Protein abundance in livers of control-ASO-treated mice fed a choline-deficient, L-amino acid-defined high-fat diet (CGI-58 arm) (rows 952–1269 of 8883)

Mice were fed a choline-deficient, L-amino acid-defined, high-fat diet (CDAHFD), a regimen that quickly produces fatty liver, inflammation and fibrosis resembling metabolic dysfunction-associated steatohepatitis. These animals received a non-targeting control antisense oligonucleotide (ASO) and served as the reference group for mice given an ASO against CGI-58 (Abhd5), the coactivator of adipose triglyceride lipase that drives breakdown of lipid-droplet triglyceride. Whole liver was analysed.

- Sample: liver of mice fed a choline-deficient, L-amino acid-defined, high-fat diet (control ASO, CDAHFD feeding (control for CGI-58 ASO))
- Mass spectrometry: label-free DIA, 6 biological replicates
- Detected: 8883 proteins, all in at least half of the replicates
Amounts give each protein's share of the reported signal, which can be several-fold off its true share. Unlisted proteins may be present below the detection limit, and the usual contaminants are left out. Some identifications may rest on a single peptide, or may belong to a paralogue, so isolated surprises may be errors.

gene,accession,description,amount (ppm),found_in
Gckr,Q91X44,Glucokinase regulatory protein,120,6/6
Mccc1,Q99MR8,"Methylcrotonoyl-CoA carboxylase subunit alpha, mitochondrial",120,6/6
Dnaja1,P63037,DnaJ homolog subfamily A member 1,120,6/6
Rdh16f2,Q8K3M1,Cis-retinol/3alpha hydroxysterol short-chain dehydrogenase-like protein,120,6/6
Tmco1,Q921L3,Calcium load-activated calcium channel,120,6/6
Ahsa1,Q8BK64,Activator of 90 kDa heat shock protein ATPase homolog 1,120,6/6
Egfr,Q01279,Epidermal growth factor receptor,120,6/6
Ndufa12,Q7TMF3,NADH dehydrogenase [ubiquinone] 1 alpha subcomplex subunit 12,120,6/6
Serpinc1,P32261,Antithrombin-III,120,6/6
Snx1/Snx2,Q9WV80,Sorting nexin-1,120,6/6
Mlycd,Q99J39,"Malonyl-CoA decarboxylase, mitochondrial",120,6/6
Nadk2,Q8C5H8,"NAD kinase 2, mitochondrial",120,6/6
Fcgr2,P08101,Low affinity immunoglobulin gamma Fc region receptor II,120,6/6
Ube2k,P61087,Ubiquitin-conjugating enzyme E2 K,120,6/6
Prxl2a,Q9CYH2,Peroxiredoxin-like 2A,120,6/6
Fabp5,Q05816,Fatty acid-binding protein 5,120,6/6
Ranbp1,P34022,Ran-specific GTPase-activating protein,120,6/6
Vars1,Q9Z1Q9,Valine--tRNA ligase,120,6/6
Rab18,P35293,Ras-related protein Rab-18,120,6/6
Ebp,P70245,"3-beta-hydroxysteroid-Delta(8),Delta(7)-isomerase",120,6/6
Ctnna2/Ctnna1,Q61301,Catenin alpha-2,110,6/6
Bckdhb,Q6P3A8,"2-oxoisovalerate dehydrogenase subunit beta, mitochondrial",110,6/6
Ca1,P13634,Carbonic anhydrase 1,110,6/6
Mettl26,Q9DCS2,Methyltransferase-like 26,110,6/6
Tardbp,Q921F2,TAR DNA-binding protein 43,110,6/6
Mri1,Q9CQT1,Methylthioribose-1-phosphate isomerase,110,6/6
Steap4,Q923B6,Metalloreductase STEAP4,110,6/6
Gda,Q9R111,Guanine deaminase,110,6/6
Syncrip,Q7TMK9,Heterogeneous nuclear ribonucleoprotein Q,110,6/6
Acadsb,Q9DBL1,"Short/branched chain specific acyl-CoA dehydrogenase, mitochondrial",110,6/6
Prodh2,Q8VCZ9,Hydroxyproline dehydrogenase,110,6/6
Anxa7,Q07076,Annexin A7,110,6/6
Slc25a12,Q8BH59,"Electrogenic aspartate/glutamate antiporter SLC25A12, mitochondrial",110,6/6
Ugt2b35,Q8BJL9,UDP-glucuronosyltransferase,110,6/6
Pigr,O70570,Polymeric immunoglobulin receptor,110,6/6
Asph,Q8BSY0,Aspartyl/asparaginyl beta-hydroxylase,110,6/6
Uggt1,Q6P5E4,UDP-glucose:glycoprotein glucosyltransferase 1,110,6/6
Hexb,P20060,Beta-hexosaminidase subunit beta,110,6/6
Gsr,P47791,"Glutathione reductase, mitochondrial",110,6/6
Ndufa13,Q9ERS2,NADH dehydrogenase [ubiquinone] 1 alpha subcomplex subunit 13,110,6/6
Psmd13,Q9WVJ2,26S proteasome non-ATPase regulatory subunit 13,110,6/6
Gldc,Q91W43,"Glycine dehydrogenase (decarboxylating), mitochondrial",110,6/6
Ehd1/Ehd3,Q9WVK4,EH domain-containing protein 1,110,6/6
Adh4,Q9QYY9,All-trans-retinol dehydrogenase [NAD(+)] ADH4,110,6/6
Abce1,P61222,ATP-binding cassette sub-family E member 1,110,6/6
Naxe,Q8K4Z3,NAD(P)H-hydrate epimerase,110,6/6
Clic4,Q9QYB1,Chloride intracellular channel protein 4,110,6/6
Myg1,Q9JK81,MYG1 exonuclease,110,6/6
Eif3b,Q8JZQ9,Eukaryotic translation initiation factor 3 subunit B,110,6/6
Nedd8,P29595,Ubiquitin-like protein NEDD8,110,6/6
Man1a1,P45700,"Mannosyl-oligosaccharide 1,2-alpha-mannosidase IA",110,6/6
Slc29a1,Q9JIM1,Equilibrative nucleoside transporter 1,110,6/6
Plin2,P43883,Perilipin-2,110,6/6
Vtn,P29788,Vitronectin,110,6/6
Anxa4,P97429,Annexin A4,110,6/6
Pon3,Q62087,Serum paraoxonase/lactonase 3,110,6/6
Samm50,Q8BGH2,Sorting and assembly machinery component 50 homolog,110,6/6
Sec13,Q9D1M0,Protein SEC13 homolog,110,6/6
Eif5,P59325,Eukaryotic translation initiation factor 5,110,6/6
Khsrp,Q3U0V1,Far upstream element-binding protein 2,110,6/6
Mbl1,P39039,Mannose-binding protein A,110,6/6
Sars1,P26638,"Serine--tRNA ligase, cytoplasmic",110,6/6
Anp32b,Q9EST5,Acidic leucine-rich nuclear phosphoprotein 32 family member B,110,6/6
Mia3,Q8BI84,Transport and Golgi organization protein 1 homolog,110,6/6
Asgr2,P24721,Asialoglycoprotein receptor 2,110,6/6
Prg2,Q61878,Bone marrow proteoglycan,110,6/6
Cbr4,Q91VT4,3-oxoacyl-[acyl-carrier-protein] reductase,110,6/6
Apeh,Q8R146,Acylamino-acid-releasing enzyme,110,6/6
Ctsa,P16675,Lysosomal protective protein,110,6/6
Spcs2,Q9CYN2,Signal peptidase complex subunit 2,110,6/6
Mix23,Q8R3Q6,Protein MIX23,110,6/6
Uso1,Q9Z1Z0,General vesicular transport factor p115,110,6/6
Timm50,Q9D880,Mitochondrial import inner membrane translocase subunit TIM50,110,6/6
Akr1e2,Q9DCT1,"1,5-anhydro-D-fructose reductase",110,6/6
Usp5,P56399,Ubiquitin carboxyl-terminal hydrolase 5,110,6/6
Rpl35a,O55142,Large ribosomal subunit protein eL33,110,6/6
Reep6,Q9JM62,Receptor expression-enhancing protein 6,110,6/6
Etf1,Q8BWY3,Eukaryotic peptide chain release factor subunit 1,110,6/6
Cltb,Q6IRU5,Clathrin light chain B,110,6/6
Kng1,O08677,Kininogen-1,110,6/6
Nap1l1,P28656,Nucleosome assembly protein 1-like 1,110,6/6
Fus,P56959,RNA-binding protein FUS,110,6/6
Amt,Q8CFA2,"Aminomethyltransferase, mitochondrial",110,6/6
Gm2a,Q60648,Ganglioside GM2 activator,110,6/6
Faah,O08914,Fatty-acid amide hydrolase 1,110,6/6
Apmap,Q9D7N9,Adipocyte plasma membrane-associated protein,110,6/6
Pcyt1a,P49586,Choline-phosphate cytidylyltransferase A,110,6/6
Gch1,Q05915,GTP cyclohydrolase 1,110,6/6
Kars1,Q99MN1,Lysine--tRNA ligase,110,6/6
Pls3,Q99K51,Plastin-3,110,6/6
Stat1,P42225,Signal transducer and activator of transcription 1,110,6/6
Uqcrq,Q9CQ69,Cytochrome b-c1 complex subunit 8,110,6/6
Hprt1,P00493,Hypoxanthine-guanine phosphoribosyltransferase,110,6/6
Lcn2,P11672,Neutrophil gelatinase-associated lipocalin,110,6/6
Rbbp9,O88851,Serine hydrolase RBBP9,100,6/6
Cttn,Q60598,Src substrate cortactin,100,6/6
C5,P06684,Complement C5,100,6/6
Clic1,Q9Z1Q5,Chloride intracellular channel protein 1,100,6/6
Cox6a1,P43024,"Cytochrome c oxidase subunit 6A1, mitochondrial",100,6/6
Pgp,Q8CHP8,Glycerol-3-phosphate phosphatase,100,6/6
Sfxn1,Q99JR1,Sideroflexin-1,100,6/6
Map4,P27546,Microtubule-associated protein 4,100,6/6
Psmc1,P62192,26S proteasome regulatory subunit 4,100,6/6
L2hgdh,Q91YP0,"L-2-hydroxyglutarate dehydrogenase, mitochondrial",100,6/6
Ptgr2,Q8VDQ1,Prostaglandin reductase 2,100,6/6
Cyp2c37,P56654,Cytochrome P450 2C37,100,6/6
Gsta4,P24472,Glutathione S-transferase A4,100,6/6
Man2a1,P27046,Alpha-mannosidase 2,100,6/6
Cstb,Q62426,Cystatin-B,100,6/6
Cfh,P06909,Complement factor H,100,6/6
Samhd1,Q60710,Deoxynucleoside triphosphate triphosphohydrolase SAMHD1,100,6/6
Txndc12,Q9CQU0,Thioredoxin domain-containing protein 12,100,6/6
Hnrnpl,Q8R081,Heterogeneous nuclear ribonucleoprotein L,100,6/6
Psmd1,Q3TXS7,26S proteasome non-ATPase regulatory subunit 1,100,6/6
Tpm4,Q6IRU2,Tropomyosin alpha-4 chain,100,6/6
Dglucy,Q8BH86,"D-glutamate cyclase, mitochondrial",100,6/6
Pycr3,Q9DCC4,Pyrroline-5-carboxylate reductase 3,100,6/6
Atic,Q9CWJ9,Bifunctional purine biosynthesis protein ATIC,100,6/6
Arl8a/Arl8b,Q8VEH3,ADP-ribosylation factor-like protein 8A,100,6/6
Tomm70,Q9CZW5,Mitochondrial import receptor subunit TOM70,100,6/6
Gstt2,Q61133,Glutathione S-transferase theta-2,100,6/6
Copz1,P61924,Coatomer subunit zeta-1,100,6/6
Psmd4,O35226,26S proteasome non-ATPase regulatory subunit 4,100,6/6
Fggy,A2AJL3,FGGY carbohydrate kinase domain-containing protein,100,6/6
Dnase2,P56542,Deoxyribonuclease-2-alpha,100,6/6
Crip2,Q9DCT8,Cysteine-rich protein 2,100,6/6
Ddc,O88533,Aromatic-L-amino-acid decarboxylase,100,6/6
As3mt,Q91WU5,Arsenite methyltransferase,100,6/6
Slc4a1,P04919,Band 3 anion transport protein,100,6/6
Farsb,Q9WUA2,Phenylalanine--tRNA ligase beta subunit,100,6/6
Tmed4,Q8R1V4,Transmembrane emp24 domain-containing protein 4,100,6/6
Ddx39b,Q9Z1N5,Spliceosome RNA helicase Ddx39b,100,3/6
Vapb,Q9QY76,Vesicle-associated membrane protein-associated protein B,99,6/6
Hsdl2,Q2TPA8,Hydroxysteroid dehydrogenase-like protein 2,99,6/6
Slc67a1,Q78KK3,Solute carrier family 22 member 18,99,6/6
Rab2b/Rab2a,P59279,Ras-related protein Rab-2B,99,6/6
Gphn,Q8BUV3,Gephyrin,99,6/6
Eif3c,Q8R1B4,Eukaryotic translation initiation factor 3 subunit C,99,6/6
Nat2,P50295,Arylamine N-acetyltransferase 2,99,6/6
Lonp2,Q9DBN5,"Lon protease homolog 2, peroxisomal",99,6/6
Slc22a27,Q76M72,Solute carrier family 22 member 27,99,6/6
Psmd3,P14685,26S proteasome non-ATPase regulatory subunit 3,99,6/6
Slc37a4,Q9D1F9,"Solute carrier family 37 (Glucose-6-phosphate transporter), member 4",99,6/6
Gpam,Q61586,"Glycerol-3-phosphate acyltransferase 1, mitochondrial",99,6/6
Pgls,Q9CQ60,6-phosphogluconolactonase,99,6/6
Irgm1,Q60766,Immunity-related GTPase family M protein 1,98,6/6
Itih1,Q61702,Inter-alpha-trypsin inhibitor heavy chain H1,98,6/6
Hrg,Q9ESB3,Histidine-rich glycoprotein,98,6/6
Rars1,Q9D0I9,"Arginine--tRNA ligase, cytoplasmic",97,6/6
Iars1,Q8BU30,"Isoleucine--tRNA ligase, cytoplasmic",97,6/6
Ptrh2,Q8R2Y8,"Peptidyl-tRNA hydrolase 2, mitochondrial",97,6/6
Rab6a,P35279,Ras-related protein Rab-6A,97,6/6
Flna,Q8BTM8,Filamin-A,97,6/6
Pacsin2,Q9WVE8,Protein kinase C and casein kinase substrate in neurons protein 2,97,6/6
Rala,P63321,Ras-related protein Ral-A,97,6/6
Coq8a,Q60936,"Atypical kinase COQ8A, mitochondrial",97,6/6
Marcks,P26645,Myristoylated alanine-rich C-kinase substrate,97,6/6
Apool,Q78IK4,MICOS complex subunit Mic27,97,6/6
Timm44,O35857,Mitochondrial import inner membrane translocase subunit TIM44,96,6/6
Caprin1,Q60865,Caprin-1,96,6/6
Cyp4a10,O88833,Cytochrome P450 4A10,96,6/6
Ndufv3,Q8BK30,"NADH dehydrogenase [ubiquinone] flavoprotein 3, mitochondrial",96,6/6
Msn,P26041,Moesin,96,6/6
Cdh2,P15116,Cadherin-2,96,6/6
Dpysl2,O08553,Dihydropyrimidinase-related protein 2,96,6/6
Ddb1,Q3U1J4,DNA damage-binding protein 1,96,6/6
Tubb6/Tubb3,Q922F4,Tubulin beta-6 chain,96,6/6
Lrp1,Q91ZX7,Prolow-density lipoprotein receptor-related protein 1,95,6/6
Cpq,Q9WVJ3,Carboxypeptidase Q,95,6/6
Atox1,O08997,Copper transport protein ATOX1,95,6/6
Tbca,P48428,Tubulin-specific chaperone A,95,6/6
Itih2,Q61703,Inter-alpha-trypsin inhibitor heavy chain H2,95,6/6
Nt5c,Q9JM14,"5'(3')-deoxyribonucleotidase, cytosolic type",94,6/6
Eif3e,P60229,Eukaryotic translation initiation factor 3 subunit E,94,6/6
Scly,Q9JLI6,Selenocysteine lyase,94,6/6
Edf1,Q9JMG1,Endothelial differentiation-related factor 1,94,6/6
QNG1,G3X8U3,Queuosine 5'-phosphate N-glycosylase/hydrolase,94,6/6
Shpk,Q9D5J6,Sedoheptulokinase,93,6/6
Adss2,P46664,Adenylosuccinate synthetase isozyme 2,93,6/6
Ctnnd1,P30999,Catenin delta-1,93,6/6
Cp,Q61147,Ceruloplasmin,93,6/6
Ybx1,P62960,Y-box-binding protein 1,92,6/6
Scarb2,O35114,Lysosome membrane protein 2,92,6/6
Atad3a,Q925I1,ATPase family AAA domain-containing protein 3A,92,6/6
Gsdmd,Q9D8T2,Gasdermin-D,92,6/6
Ap2a1,P17426,AP-2 complex subunit alpha-1,92,6/6
Vnn1,Q9Z0K8,Pantetheinase,92,6/6
Lgals9,O08573,Galectin-9,92,6/6
Prep,Q9QUR6,Prolyl endopeptidase,91,6/6
Tpm1,P58771,Tropomyosin alpha-1 chain,91,6/6
Ndufb4,Q9CQC7,NADH dehydrogenase [ubiquinone] 1 beta subcomplex subunit 4,91,6/6
Ube2i,P63280,SUMO-conjugating enzyme UBC9,91,6/6
Glrx3,Q9CQM9,Glutaredoxin-3,91,6/6
Sec24d,Q6NXL1,"Sec24 related gene family, member D (S. cerevisiae)",91,6/6
Acot7,Q91V12,Cytosolic acyl coenzyme A thioester hydrolase,91,6/6
Srprb,P47758,Signal recognition particle receptor subunit beta,91,6/6
Psmb3,Q9R1P1,Proteasome subunit beta type-3,91,6/6
Fads1,Q920L1,Acyl-CoA (8-3)-desaturase,90,6/6
Ilf2,Q9CXY6,Interleukin enhancer-binding factor 2,90,6/6
Ptma,P26350,Prothymosin alpha,90,6/6
Plec,Q9QXS1,Plectin,90,6/6
Impa1,O55023,Inositol monophosphatase 1,90,6/6
Blvra,Q9CY64,Biliverdin reductase A,90,6/6
Clpp,O88696,"ATP-dependent Clp protease proteolytic subunit, mitochondrial",89,6/6
Psmd9,Q9CR00,26S proteasome non-ATPase regulatory subunit 9,89,6/6
Dync1h1,Q9JHU4,Cytoplasmic dynein 1 heavy chain 1,89,6/6
Acot13,Q9CQR4,Acyl-coenzyme A thioesterase 13,89,6/6
Slc22a28,Q96LX3,"Predicted gene, EG434674",89,6/6
Dhx9,O70133,ATP-dependent RNA helicase A,89,6/6
Prps1/Prps2,Q9D7G0,Ribose-phosphate pyrophosphokinase 1,88,6/6
Hmgcs1,Q8JZK9,"Hydroxymethylglutaryl-CoA synthase, cytoplasmic",88,6/6
Gnpnat1,Q9JK38,Glucosamine 6-phosphate N-acetyltransferase,88,6/6
Sptbn1,Q62261,"Spectrin beta chain, non-erythrocytic 1",88,6/6
Csnk2b,P67871,Casein kinase II subunit beta,88,6/6
Psmb5,O55234,Proteasome subunit beta type-5,87,6/6
Urah,Q9CRB3,5-hydroxyisourate hydrolase,87,6/6
Ppm1b/Ppm1a,P36993,Protein phosphatase 1B,87,6/6
Itgb1,P09055,Integrin beta-1,87,6/6
Ddx21,Q9JIK5,Nucleolar RNA helicase 2,87,6/6
Sub1,P11031,Activated RNA polymerase II transcriptional coactivator p15,87,6/6
Qars1,Q8BML9,Glutamine--tRNA ligase,87,6/6
Mars1,Q68FL6,"Methionine--tRNA ligase, cytoplasmic",87,6/6
Cpne3,Q8BT60,Copine-3,86,6/6
Sephs2,P97364,"Selenide, water dikinase 2",86,6/6
Chchd2,Q9D1L0,Coiled-coil-helix-coiled-coil-helix domain-containing protein 2,86,6/6
Spcs3,Q6ZWQ7,Signal peptidase complex subunit 3,86,6/6
Psmd6,Q99JI4,26S proteasome non-ATPase regulatory subunit 6,86,6/6
Asah1,Q9WV54,Acid ceramidase,86,6/6
Tomm22,Q9CPQ3,Mitochondrial import receptor subunit TOM22 homolog,86,6/6
Dpp7,Q9ET22,Dipeptidyl peptidase 2,86,6/6
Gstm7,Q80W21,Glutathione S-transferase Mu 7,86,6/6
Naglu,O88325,Alpha-N-acetylglucosaminidase,86,6/6
Cmas,Q99KK2,N-acylneuraminate cytidylyltransferase,86,6/6
Agpat2,Q8K3K7,1-acyl-sn-glycerol-3-phosphate acyltransferase beta,85,6/6
Srp68,Q8BMA6,Signal recognition particle subunit SRP68,85,6/6
Cd36,Q08857,Platelet glycoprotein 4,85,6/6
Mtch2,Q791V5,Mitochondrial carrier homolog 2,85,6/6
Dlat,Q8BMF4,"Dihydrolipoyllysine-residue acetyltransferase component of pyruvate dehydrogenase complex, mitochondrial",85,6/6
Gpd2,Q64521,"Glycerol-3-phosphate dehydrogenase, mitochondrial",85,6/6
Rdh11,Q9QYF1,Retinol dehydrogenase 11,85,6/6
H1-1,P43275,Histone H1.1,85,6/6
H2-Q9/H2-Q7,P14431,"H-2 class I histocompatibility antigen, Q9 alpha chain",85,6/6
Hspb8,Q9JK92,Heat shock protein beta-8,85,6/6
Tagln,P37804,Transgelin,85,6/6
Cotl1,Q9CQI6,Coactosin-like protein,84,6/6
Ldah,Q8BVA5,Lipid droplet-associated hydrolase,84,6/6
Dad1,P61804,Dolichyl-diphosphooligosaccharide--protein glycosyltransferase subunit DAD1,84,6/6
Ube2d1,P61080,Ubiquitin-conjugating enzyme E2 D1,84,6/6
Nomo1,Q6GQT9,BOS complex subunit NOMO1,83,6/6
Magohb/Magoh,Q9CQL1,Protein mago nashi homolog 2,83,6/6
Set,Q9EQU5,Protein SET,83,6/6
Mat2b,Q99LB6,Methionine adenosyltransferase 2 subunit beta,83,6/6
Ctnnb1,Q02248,Catenin beta-1,83,6/6
Des,P31001,Desmin,83,6/6
Fetub,Q9QXC1,Fetuin-B,83,6/6
Gls2,Q571F8,"Glutaminase liver isoform, mitochondrial",83,6/6
Srp54,P14576,Signal recognition particle subunit SRP54,83,6/6
Srp72,F8VQC1,Signal recognition particle subunit SRP72,83,6/6
A1cf,Q5YD48,APOBEC1 complementation factor,82,6/6
Ighm,P01872,Immunoglobulin heavy constant mu,82,6/6
Prpf19,Q99KP6,Pre-mRNA-processing factor 19,82,6/6
Tmed7,D3YZZ5,Transmembrane p24 trafficking protein 7,82,6/6
Srpra,Q9DBG7,Signal recognition particle receptor subunit alpha,82,6/6
Arsb,P50429,Arylsulfatase B,82,6/6
Eloc,P83940,Elongin-C,82,6/6
Ddx5,Q61656,Probable ATP-dependent RNA helicase DDX5,82,6/6
Eif4e,P63073,Eukaryotic translation initiation factor 4E,82,6/6
Abhd11,Q8K4F5,sn-1-specific diacylglycerol lipase ABHD11,82,6/6
Arfgap2,Q99K28,ADP-ribosylation factor GTPase-activating protein 2,81,6/6
Gimap4,Q99JY3,GTPase IMAP family member 4,81,6/6
Nop58,Q6DFW4,Nucleolar protein 58,81,6/6
Hsd3b7,Q9EQC1,3 beta-hydroxysteroid dehydrogenase type 7,81,6/6
Synj2bp,Q9D6K5,Synaptojanin-2-binding protein,81,6/6
Mcfd2,Q8K5B2,Multiple coagulation factor deficiency protein 2 homolog,81,6/6
Eif3g,Q9Z1D1,Eukaryotic translation initiation factor 3 subunit G,81,6/6
Gdi1,P50396,Rab GDP dissociation inhibitor alpha,80,6/6
FAM120A,Q6A0A9,Constitutive coactivator of PPAR-gamma-like protein 1,80,6/6
Elavl1,P70372,ELAV-like protein 1,80,6/6
Hpgd,Q8VCC1,15-hydroxyprostaglandin dehydrogenase [NAD(+)],80,6/6
Tor1aip2/Tor1aip1,Q8BYU6,Torsin-1A-interacting protein 2,80,6/6
Pex14,Q9R0A0,Peroxisomal membrane protein PEX14,80,6/6
Tmem19,Q91W52,Transmembrane protein 19,80,6/6
Ugt3a1,Q3UP75,UDP-glucuronosyltransferase 3A1,80,6/6
Api5,O35841,Apoptosis inhibitor 5,79,6/6
Gars1,Q9CZD3,Glycine--tRNA ligase,79,6/6
Prelp,Q9JK53,Prolargin,79,6/6
Rnaset2a/Rnaset2b,C0HKG5,Ribonuclease T2-A,79,6/6
Nfib,P97863,Nuclear factor 1 B-type,79,6/6
Acsf3,Q3URE1,"Malonate--CoA ligase ACSF3, mitochondrial",79,6/6
Thnsl2,Q80W22,Threonine synthase-like 2,79,6/6
Akr1c18,Q8K023,Aldo-keto reductase family 1 member C18,79,6/6
Pgm3,Q9CYR6,Phosphoacetylglucosamine mutase,79,6/6
Capn2,O08529,Calpain-2 catalytic subunit,79,6/6
Dera,Q91YP3,Deoxyribose-phosphate aldolase,78,6/6
Nono,Q99K48,Non-POU domain-containing octamer-binding protein,78,6/6
Tat,Q8QZR1,Tyrosine aminotransferase,78,6/6
Lactb,Q9EP89,"Serine beta-lactamase-like protein LACTB, mitochondrial",78,6/6
Efhd2,Q9D8Y0,EF-hand domain-containing protein D2,77,6/6
Ide,Q9JHR7,Insulin-degrading enzyme,77,6/6
Clint1,Q99KN9,Clathrin interactor 1,77,6/6
Pex11a,Q9Z211,Peroxisomal membrane protein 11A,77,6/6
Map2k2/Map2k1,Q63932,Dual specificity mitogen-activated protein kinase kinase 2,77,6/6
Sec63,Q8VHE0,Translocation protein SEC63 homolog,77,6/6
Atp6v1a,P50516,V-type proton ATPase catalytic subunit A,77,6/6
Psmd12,Q9D8W5,26S proteasome non-ATPase regulatory subunit 12,77,6/6
Sacm1l,Q9EP69,Phosphatidylinositol-3-phosphatase SAC1,77,6/6
Ube2m,P61082,NEDD8-conjugating enzyme Ubc12,77,6/6
Ufl1,Q8CCJ3,E3 UFM1-protein ligase 1,77,6/6
Rsu1,Q01730,Ras suppressor protein 1,76,6/6
Poldip2,Q91VA6,Polymerase delta-interacting protein 2,76,6/6
Slc25a4,P48962,ADP/ATP translocase 1,76,6/6
Ccdc47,Q9D024,PAT complex subunit CCDC47,76,6/6
Gmps,Q3THK7,GMP synthase [glutamine-hydrolyzing],76,6/6
Npc2,Q9Z0J0,NPC intracellular cholesterol transporter 2,76,6/6
Mbl2,P41317,Mannose-binding protein C,76,6/6
Myo1b,P46735,Unconventional myosin-Ib,76,6/6
Capza1,P47753,F-actin-capping protein subunit alpha-1,76,6/6
Rpl28,P41105,Large ribosomal subunit protein eL28,76,6/6